Soluble proteins of wort from micro-scale mashes of malted barley (Hordeum vulgare)

Milled pale ale malt from barley was mashed at 1 mL scale in water on a shaking heat block, following a multi-step temperature programme with extra time extensions at each rest, and then boiled. Samples were taken at the start, end and extension of each stage and after the boil, and the soluble wort was clarified by centrifugation before protein precipitation and tryptic digestion. This page pools all of these samples, so it describes the protein content of wort across the whole mash and boil rather than at any one step.

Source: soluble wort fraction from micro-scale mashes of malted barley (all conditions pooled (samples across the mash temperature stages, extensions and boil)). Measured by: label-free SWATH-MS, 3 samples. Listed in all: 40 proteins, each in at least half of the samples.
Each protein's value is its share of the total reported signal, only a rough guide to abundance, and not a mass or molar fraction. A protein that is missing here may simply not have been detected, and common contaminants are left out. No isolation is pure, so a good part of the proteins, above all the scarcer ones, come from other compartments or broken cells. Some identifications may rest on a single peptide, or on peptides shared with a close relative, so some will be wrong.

1. LTP1 – Non-specific lipid-transfer protein 1 — 420000 ppm
2. IAT3 – Alpha-amylase/trypsin inhibitor CMd — 120000 ppm
3. IAT2 – Alpha-amylase/trypsin inhibitor CMb — 100000 ppm
4. IAD1 – Alpha-amylase inhibitor BDAI-1 — 92000 ppm
5. IAM1 – Alpha-amylase inhibitor BMAI-1 — 42000 ppm
6. ITR1 – Trypsin inhibitor CMe — 41000 ppm
7. IAT1 – Alpha-amylase/trypsin inhibitor CMa — 34000 ppm
8. P06471 – B3-hordein — 20000 ppm
9. P80198 – Gamma-hordein-3 — 20000 ppm
10. P17990 – Gamma-hordein-1 — 13000 ppm
11. P33044 – Antifungal protein R — 11000 ppm
12. BMY1 – Beta-amylase — 9600 ppm
13. P23951 – 26 kDa endochitinase 2 — 9500 ppm
14. P07596 – Alpha-amylase/subtilisin inhibitor — 9200 ppm
15. P28814 – Barwin — 7500 ppm
16. EPB2 – Cysteine proteinase EP-B 2 — 5700 ppm
17. LTP2 – Probable non-specific lipid-transfer protein — 5400 ppm
18. AMY1.2 – Alpha-amylase type B isozyme — 4400 ppm
19. PER1 – 1-Cys peroxiredoxin PER1 — 4300 ppm
20. P16062 – Subtilisin-chymotrypsin inhibitor CI-1A — 4300 ppm
21. HINB-1 – Hordoindoline-B1 — 3100 ppm
22. ITR2 – Trypsin inhibitor CMc — 3100 ppm
23. P11955 – 26 kDa endochitinase 1 — 2900 ppm
24. HINA – Hordoindoline-A — 2500 ppm
25. HINB-2 – Hordoindoline-B2 — 2200 ppm
26. PAZ1 – Serpin-Z4 — 2100 ppm
27. PAZ7 – Serpin-Z7 — 1900 ppm
28. THI1.2 – Beta-hordothionin — 1800 ppm
29. P34937 – Triosephosphate isomerase, cytosolic — 1100 ppm
30. P20230 – Defensin-like protein 1 — 1100 ppm
31. HVA1 – ABA-inducible protein PHV A1 — 740 ppm
32. PDI – Protein disulfide-isomerase — 630 ppm
33. GAPC – Glyceraldehyde-3-phosphate dehydrogenase 1, cytosolic — 430 ppm
34. AMY1.1 – Alpha-amylase type A isozyme — 380 ppm
35. Q8H0Q5 – Probable leaf thionin — 290 ppm
36. AMY1.6 – Alpha-amylase type B isozyme — 220 ppm
37. Q05968 – Pathogenesis-related protein 1 — 190 ppm
38. P16969 – Alpha-amylase/trypsin inhibitor — 180 ppm
39. P16063 – Subtilisin-chymotrypsin inhibitor CI-1B — 120 ppm
40. DHN1 – Dehydrin DHN1 — 19 ppm

Non-specific lipid-transfer protein 1, a small heat-stable protein well known from beer foam, leads the list, followed by the cereal-type alpha-amylase/trypsin inhibitor family (CMa, CMb, CMd, CMe and the BDAI-1 and BMAI-1 alpha-amylase inhibitors). Storage hordeins, defence proteins such as chitinases, barwin and thionins, and the starch-degrading enzymes beta-amylase and alpha-amylase are also present. Because samples from before and after boiling are pooled, heat-labile enzymes appear at a level averaged over stages where they are intact and stages where they have been lost.